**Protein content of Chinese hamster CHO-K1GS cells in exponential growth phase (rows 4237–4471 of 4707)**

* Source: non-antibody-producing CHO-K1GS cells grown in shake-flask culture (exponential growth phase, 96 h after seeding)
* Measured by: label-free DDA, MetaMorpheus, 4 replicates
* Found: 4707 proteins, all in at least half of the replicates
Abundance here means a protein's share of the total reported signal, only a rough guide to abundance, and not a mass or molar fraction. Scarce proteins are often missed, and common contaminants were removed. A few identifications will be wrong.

rank,gene_name,accession,name,abundance (ppm)
4237,I79_010339,G3HI72,ARF GTPase-activating protein GIT2,8
4238,Cnot7,G3GZC4,CCR4-NOT transcription complex subunit 7,8
4239,Anapc10,G3H9G3,Anaphase-promoting complex subunit 10,7.9
4240,I79_001555,G3GV27,Importin-11,7.9
4241,I79_008181,G3HCH1,dipeptidyl-peptidase IV,7.8
4242,I79_006194,G3H768,Regulator of nonsense transcripts 3B,7.8
4243,I79_004002,G3H1H6,Protein farnesyltransferase/geranylgeranyltransferase type-1 subunit alpha,7.8
4244,I79_019126,G3I6K2,adenylate cyclase,7.8
4245,I79_019984,G3I8V2,THO complex subunit 2,7.8
4246,I79_002573,G3GXT0,Sodium-dependent multivitamin transporter,7.8
4247,Bag5,G3H379,BAG family molecular chaperone regulator 5,7.8
4248,I79_006627,G3H8C7,Interferon-related developmental regulator 2,7.8
4249,I79_010442,G3HIH2,Cell death regulator Aven,7.8
4250,Znf449,G3H6L3,Zinc finger protein,7.8
4251,ATAT1,G3HQQ5,Alpha-tubulin N-acetyltransferase 1,7.7
4252,I79_000581,G3GSG9,Mediator of RNA polymerase II transcription subunit 14,7.7
4253,Lrrc8a,G3IGZ4,Leucine rich repeat containing 8 VRAC subunit A,7.7
4254,Rhoc,G3IDS4,Rho-related GTP-binding protein RhoC,7.6
4255,Mcrs1,G3IKI1,Microspherule protein 1,7.6
4256,Eva1b,G3H9W9,Eva-1 homolog B,7.5
4257,I79_004600,G3H2Z5,Vacuolar protein sorting-associated protein 72 homolog,7.5
4258,I79_014272,G3HTP4,60S ribosomal protein L4,7.5
4259,LOC100755571,G3HLW8,Signal transducer and activator of transcription,7.5
4260,Rab7b,G3HAY8,"RAB7B, member RAS oncogene family",7.5
4261,I79_004031,G3H1K2,Fibroblast growth factor receptor,7.5
4262,I79_022588,G3IFR5,Tumor necrosis factor receptor superfamily member 19L,7.5
4263,I79_001656,G3GVC1,Uncharacterized protein C7orf26-like,7.4
4264,I79_001138,G3GTZ4,Protein NipSnap-like 3A,7.4
4265,Prepl,G3GV53,Prolyl endopeptidase,7.4
4266,I79_009622,G3HGA1,Ubiquilin-4,7.3
4267,I79_003420,G3GZX2,MMS19 nucleotide excision repair protein,7.3
4268,I79_020178,G3I9D9,Voltage-dependent anion-selective channel protein 1,7.3
4269,Iyd,G3GU08,Iodotyrosine deiodinase 1,7.3
4270,I79_025364,G3IN52,Fumarylacetoacetase,7.2
4271,I79_018750,G3I5J8,Phosphatidate cytidylyltransferase,7.2
4272,I79_022690,G3IG13,Ubiquinone biosynthesis protein COQ7-like,7.2
4273,I79_024641,G3IL79,"Arf-GAP with SH3 domain, ANK repeat and PH domain-containing protein 1",7.2
4274,I79_002812,G3GYD7,RNA helicase,7.2
4275,I79_015363,G3HWI0,Protein HGH1 homolog,7.2
4276,LOC100765163,G3HY03,D-dopachrome decarboxylase,7.2
4277,Sema3e,G3HN31,Semaphorin-3E,7.2
4278,I79_020432,G3IA14,Hexosyltransferase,7.2
4279,Supt7l,G3GW96,"SPT7 like, STAGA complex gamma subunit",7.2
4280,I79_013661,G3HS35,Platelet-derived growth factor receptor-like protein,7.2
4281,I79_005318,G3H4V4,non-specific serine/threonine protein kinase,7.1
4282,Rtf2,G3HBL4,Replication termination factor 2,7.1
4283,Nkapd1,G3H2H7,NKAP domain containing 1,7.1
4284,Pcif1,G3H8V3,PDX1 C-terminal inhibiting factor 1,7.1
4285,I79_025832,G3IPC6,HBS1-like protein,7.1
4286,I79_022457,G3IFD5,Transcription initiation factor TFIID subunit 2,7.1
4287,I79_002446,G3GXF6,WD repeat domain phosphoinositide-interacting protein 3,7.1
4288,I79_002319,G3GX84,THUMP domain-containing protein 3,7.1
4289,Zmat2,G3I598,Zinc finger matrin-type 2,7.1
4290,Mpg,G3IA45,DNA-3-methyladenine glycosylase II,7
4291,Dok1,G3I7U7,Docking protein 1,7
4292,I79_010260,G3HHZ8,DNA polymerase epsilon subunit 3,7
4293,I79_020648,G3IAM3,Exosome complex exonuclease RRP43,7
4294,I79_010763,G3HJC1,serine--tRNA ligase,7
4295,Ramac,G3IA04,Protein FAM103A1,7
4296,I79_017694,G3I2Q1,Serine/threonine-protein phosphatase 2B catalytic subunit beta isoform,7
4297,I79_014163,G3HTD8,Ectonucleotide pyrophosphatase/phosphodiesterase family member 7,6.9
4298,I79_020401,G3I9Y8,Putative tRNA pseudouridine synthase 2,6.9
4299,Psmf1,G3H6Y0,Proteasome inhibitor PI31 subunit,6.9
4300,I79_016428,G3HZC9,Cyclic AMP-dependent transcription factor ATF-6 beta,6.9
4301,I79_007682,G3HB61,Hexosyltransferase,6.9
4302,Chtf18,G3HBV4,Chromosome transmission fidelity factor 18,6.9
4303,I79_010104,G3HHI5,DNA replication complex GINS protein SLD5,6.9
4304,I79_018943,G3I632,Serine/threonine kinase 11-interacting protein,6.9
4305,PEX5,Q920N5,Peroxisomal targeting signal 1 receptor,6.8
4306,Tm2d2,G3H1K7,TM2 domain-containing protein 2,6.8
4307,Tgfbr3,G3HEB6,TGF-beta receptor type III,6.8
4308,I79_016067,G3HYE2,Protein diaphanous-like 1,6.8
4309,Tk2,G3H661,Thymidine kinase 2,6.8
4310,I79_011222,G3HKJ4,Cold shock domain-containing protein E1,6.8
4311,I79_020780,G3IAZ4,Cysteine-rich protein 1,6.8
4312,I79_002201,G3GWS0,Protein LSM14-like B,6.7
4313,Slc30a6,G3HEV8,Solute carrier family 30 member 6,6.7
4314,I79_007070,G3H9J6,Serine/threonine-protein kinase TBK1,6.7
4315,Plcd1,G3GVA5,Phosphoinositide phospholipase C,6.7
4316,I79_016912,G3I0M4,[tau protein] kinase,6.7
4317,I79_014562,G3HUF2,Uracil phosphoribosyltransferase homolog,6.7
4318,H671_2g6371,G3IKW4,GDP-L-fucose synthase,6.7
4319,I79_002891,G3GYL1,Protein-tyrosine phosphatase mitochondrial 1,6.6
4320,I79_004728,G3H3B3,Annexin A10,6.6
4321,I79_021362,G3ICG5,Tripeptidyl-peptidase 2,6.5
4322,Lrrc8e,G3HRS1,Volume-regulated anion channel subunit LRRC8E,6.5
4323,I79_004853,G3H3K5,Zinc finger protein 281,6.5
4324,I79_025016,G3IM83,Phospholipid-transporting ATPase IF,6.5
4325,I79_002362,G3GX50,Protein ALO17,6.5
4326,Rbm45,G3HAC0,RNA binding motif protein 45,6.4
4327,I79_006269,G3H7D7,Protein FAM76B,6.4
4328,I79_018851,G3I5U3,Striatin-4,6.4
4329,I79_004790,G3H3H3,Bifunctional arginine demethylase and lysyl-hydroxylase JMJD6,6.4
4330,I79_014079,G3HT61,Uncharacterized protein C18orf8-like,6.4
4331,I79_020085,G3I951,Forkhead-associated domain-containing protein 1,6.4
4332,I79_022560,G3IFN7,N(6)-L-threonylcarbamoyladenine synthase,6.3
4333,I79_020617,G3IAJ4,Charged multivesicular body protein 5,6.3
4334,Lysmd3,G3HL69,LysM and putative peptidoglycan-binding domain-containing protein 3,6.3
4335,I79_025924,G3IPL0,"Arf-GAP with SH3 domain, ANK repeat and PH domain-containing protein 1",6.3
4336,I79_011356,G3HKX4,Centromere protein T,6.3
4337,I79_001736,G3GVJ7,Phosphoribosyl pyrophosphate synthase-associated protein 2,6.3
4338,Pi4kb,G3H300,Phosphatidylinositol 4-kinase beta,6.3
4339,Rab8b,G3H515,Ras-related protein Rab-8B,6.3
4340,Hmg20a,G3H0E1,High mobility group protein 20A,6.2
4341,I79_017379,G3I1W0,Gamma-taxilin,6.2
4342,I79_006460,G3H7W5,"Cleavage stimulation factor 64 kDa subunit, tau variant",6.2
4343,Limd1,G3HWS7,LIM domain-containing protein 1,6.2
4344,CUNH19orf25,G3HF79,Putative UPF0449 protein C19orf25 like protein,6.2
4345,Retreg3,G3HLX9,Protein FAM134C,6.2
4346,Traf2,G3IHB5,TNF receptor-associated factor,6.1
4347,Cenpk,G3HXI4,Centromere protein K,6.1
4348,C3H5orf24,G3H159,UPF0461 protein C5orf24 homolog,6.1
4349,I79_016254,G3HYW2,Malignant T cell amplified sequence 1,6
4350,I79_012059,G3HMT5,RING-type E3 ubiquitin transferase,6
4351,Atox1,G3H585,Copper transport protein ATOX1,6
4352,I79_016065,G3HYE0,FCH and double SH3 domains protein 1,6
4353,I79_006825,G3H8X6,Disco-interacting protein 2-like A,6
4354,Iqgap3,G3HG79,IQ motif containing GTPase activating protein 3,6
4355,I79_010950,G3HJU8,Amino acid transporter,6
4356,I79_012888,G3HQ01,E3 ubiquitin-protein ligase KCMF1,6
4357,I79_024930,G3IM03,Fatty acid desaturase 1,6
4358,I79_020057,G3I923,AP complex subunit sigma,5.9
4359,I79_020159,G3I9C2,"L-2-hydroxyglutarate dehydrogenase, mitochondrial",5.9
4360,Adnp2,G3HCP8,ADNP homeobox protein 2,5.9
4361,I79_012072,G3HMV5,"Hydroxymethylglutaryl-CoA lyase, mitochondrial",5.9
4362,I79_013125,G3HQM0,Host cell factor 2,5.9
4363,I79_006048,G3H6S9,Ferroptosis suppressor protein 1,5.9
4364,I79_017464,G3I245,Integrin-linked kinase-associated serine/threonine phosphatase 2C,5.8
4365,I79_005027,G3H432,Attractin,5.8
4366,I79_024418,G3IKL5,UPF0488 protein C8orf33-like,5.8
4367,Sema4c,G3H1Q9,Semaphorin-4C,5.8
4368,I79_002574,G3GXT1,Sodium-dependent multivitamin transporter,5.8
4369,I79_023381,G3IHS5,Zinc finger protein 638,5.8
4370,I79_013174,G3HQR8,RING-type E3 ubiquitin transferase,5.6
4371,Cttnbp2nl,G3IKU2,CTTNBP2 N-terminal like,5.6
4372,Brat1,G3GVE7,BRCA1 associated ATM activator 1,5.6
4373,Elp4,G3GZA7,Elongator complex protein 4,5.6
4374,Gpn1,G3GW97,GPN-loop GTPase,5.6
4375,I79_020333,G3I9S4,Mediator of RNA polymerase II transcription subunit 22,5.6
4376,I79_024397,G3IKJ4,GTP-binding nuclear protein Ran,5.6
4377,Ccdc77,G3H881,Coiled-coil domain containing 77,5.6
4378,Cwc25,G3H5W3,CWC25 spliceosome associated protein homolog,5.6
4379,I79_017048,G3I105,Forkhead box protein P4,5.6
4380,I79_021626,G3ID55,Peptidyl-cysteine S-nitrosylase GAPDH,5.5
4381,I79_015701,G3HXH8,CTP synthase (glutamine hydrolyzing),5.5
4382,Thap11,G3HKX3,THAP domain-containing protein 11,5.5
4383,Trerf1,G3HR56,Transcriptional-regulating factor 1,5.5
4384,I79_003107,G3GZ76,Zinc finger protein 800,5.5
4385,I79_005076,G3H476,Transmembrane protein 161A,5.4
4386,Sra1,G3I585,Steroid receptor RNA activator 1,5.4
4387,Zscan26,G3HPX2,Zinc finger and SCAN domain containing 26,5.4
4388,I79_010633,G3HJ00,Mothers against decapentaplegic homolog,5.4
4389,I79_012784,G3HPR6,Tubulin-folding cofactor B,5.4
4390,I79_014828,G3HV51,separase,5.4
4391,I79_010929,G3HJS9,PrdX deacylase domain-containing protein 1,5.4
4392,I79_022021,G3IE77,Transmembrane protein 135,5.3
4393,I79_016113,G3HYI0,"Isochorismatase domain-containing protein 2B, mitochondrial",5.3
4394,I79_018424,G3I4P1,Breast cancer anti-estrogen resistance protein 1,5.3
4395,I79_004774,G3H3F8,Thymidine kinase,5.3
4396,I79_000109,G3GRG3,SET and MYND domain-containing protein 2,5.3
4397,I79_016900,G3I0L2,Beta/gamma crystallin domain-containing protein 3,5.3
4398,Ubn1,G3HS51,Ubinuclein-1,5.3
4399,I79_017375,G3I1V6,RalBP1-associated Eps domain-containing protein 2,5.3
4400,I79_010968,G3HJW6,Testis-specific Y-encoded-like protein 1,5.2
4401,Maea,G3HK85,E3 ubiquitin-protein transferase MAEA,5.2
4402,Cercam,G3I9Y4,Cerebral endothelial cell adhesion molecule,5.2
4403,Chmp7,G3GUZ0,Charged multivesicular body protein 7,5.1
4404,Rassf8,G3HXQ4,Ras association domain family member 8,5.1
4405,I79_009124,G3HEX7,Lariat debranching enzyme,5.1
4406,I79_004147,G3H1W1,Collagen alpha-1(XVI) chain,5.1
4407,I79_005398,G3H529,UPF0195 protein FAM96A,5
4408,I79_003194,G3GZD0,Tyrosine-protein kinase transmembrane receptor ROR1,5
4409,LOC100764225,G3GZH9,PEST proteolytic signal-containing nuclear protein,5
4410,Zwilch,G3H8N5,Protein zwilch,5
4411,Aagab,G3H8P1,Alpha and gamma adaptin binding protein,5
4412,I79_007975,G3HBR6,Glycerol-3-phosphate phosphatase,4.9
4413,Trappc4,G3I977,Trafficking protein particle complex subunit,4.9
4414,Gmppa,G3I624,Mannose-1-phosphate guanyltransferase alpha,4.9
4415,Gpr108,G3HCL7,Protein GPR108,4.9
4416,I79_014633,G3HUM1,F-box only protein 6,4.8
4417,I79_025385,G3IN73,Nucleoporin SEH1,4.8
4418,I79_000996,G3GTL1,Tetratricopeptide repeat protein 4,4.8
4419,I79_019470,G3I7I0,DCN1-like protein,4.8
4420,I79_006009,G3H6P2,Proton-coupled amino acid transporter 4,4.8
4421,I79_024483,G3IKT0,Polycystin-2,4.8
4422,I79_010475,G3HIK3,Homocysteine-responsive endoplasmic reticulum-resident ubiquitin-like domain member 1 protein,4.7
4423,Adarb1,G3H8Z3,Adenosine deaminase RNA specific B1,4.7
4424,I79_023968,G3IJD5,HEAT repeat-containing protein 5A,4.6
4425,I79_022142,G3IEJ5,Spindle assembly abnormal protein 6 homolog,4.6
4426,I79_003422,G3GZX4,"4-hydroxy-2-oxoglutarate aldolase, mitochondrial",4.6
4427,I79_001203,G3GU54,F-box only protein 21,4.6
4428,I79_005389,G3H520,Ubiquitin carboxyl-terminal hydrolase,4.6
4429,Tsku,G3HUR5,"Tsukushi, small leucine rich proteoglycan",4.6
4430,I79_014196,G3HTH1,Nucleoredoxin,4.6
4431,I79_012708,G3HPJ4,Protein SET,4.6
4432,I79_025179,G3IMN8,Diphthine synthase,4.6
4433,I79_005804,G3H653,Enhanced at puberty protein 1,4.6
4434,I79_017934,G3I3D0,Alkyl transferase,4.6
4435,Arpc1a,G3I391,Actin-related protein 2/3 complex subunit,4.5
4436,Commd1,G3HDR1,COMM domain-containing protein 1,4.5
4437,I79_002159,G3GWN2,DNA repair endonuclease XPF,4.5
4438,Cog6,G3I7P9,Conserved oligomeric Golgi complex subunit 6,4.5
4439,Dnase2,G3HCX3,Deoxyribonuclease-2-alpha,4.5
4440,Lrp10,G3HRD1,LDL receptor related protein 10,4.5
4441,I79_011816,G3HM68,Cytochrome P450 4F6,4.5
4442,Tex2,G3HCT9,Testis expressed 2,4.5
4443,I79_006527,G3H830,Conserved oligomeric Golgi complex subunit 3,4.5
4444,I79_011291,G3HKR2,Sterol regulatory element-binding protein cleavage-activating protein,4.5
4445,I79_022811,G3IGC7,Zinc transporter 9,4.4
4446,LOC100768660,G3IAM0,"Cytochrome c oxidase assembly protein COX18, mitochondrial",4.4
4447,Dctn6,G3H615,Dynactin subunit 6,4.4
4448,I79_023288,G3IHJ8,Sec1 family domain-containing protein 2,4.4
4449,I79_019801,G3I8D7,Peroxisomal membrane protein PEX13,4.4
4450,I79_019253,G3I6X4,DNA-directed RNA polymerase II subunit RPB4,4.4
4451,I79_008625,G3HDN9,Protection of telomeres protein 1,4.4
4452,I79_014666,G3HUQ2,HEAT repeat-containing protein 2,4.4
4453,I79_019639,G3I7Y5,Kinesin-like protein,4.4
4454,I79_005308,G3H4U6,mTERF domain-containing protein 2,4.4
4455,I79_014634,G3HUM2,F-box only protein 6,4.3
4456,Hjurp,G3IET5,Holliday junction recognition protein,4.3
4457,I79_016520,G3HZL3,FH1/FH2 domain-containing protein 1,4.2
4458,Csk,G3IIC0,Tyrosine-protein kinase,4.2
4459,I79_018843,G3I5T6,protein-serine/threonine phosphatase,4.2
4460,I79_004589,G3H2Y4,Protein AF1q,4.2
4461,I79_001451,G3GUS8,DCC-interacting protein 13-alpha,4.2
4462,I79_005856,G3H6A2,Transmembrane protein 205,4.2
4463,I79_004637,G3H330,Proteinase-activated receptor 1,4.2
4464,I79_009992,G3HH94,Vascular endothelial growth factor D,4.2
4465,Pmf1,G3HG92,Polyamine-modulated factor 1,4.2
4466,I79_006134,G3H710,Protein diaphanous-like 3,4.2
4467,I79_020821,G3IB33,Transcription initiation factor TFIID subunit 5,4.1
4468,I79_000835,G3GT61,Quinone oxidoreductase-like protein 1,4.1
4469,I79_002116,G3GWI9,ubiquitinyl hydrolase 1,4.1
4470,I79_006195,G3H769,Regulator of nonsense transcripts 3B,4.1
4471,Eno2,G3GUQ0,phosphopyruvate hydratase,4.1